# PCYT2 – Ethanolamine-phosphate cytidylyltransferase, Bos taurus [Q5EA75]

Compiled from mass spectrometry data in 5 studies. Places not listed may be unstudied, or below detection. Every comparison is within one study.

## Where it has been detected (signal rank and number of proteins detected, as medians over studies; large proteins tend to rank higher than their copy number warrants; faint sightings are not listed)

MDBK cells	#1200 of 3100 (1 study)
MDBK cells (Bos taurus with Caprine alphaherpesvirus 1)	#1200 of 3100 (1 study)
kidney	#1800 of 5200 (1 study)
granulosa cells	#2300 of 4100 (1 study)
arcuate nucleus	#2400 of 4300 (1 study)
submandibular gland	#2200 of 3100 (1 study)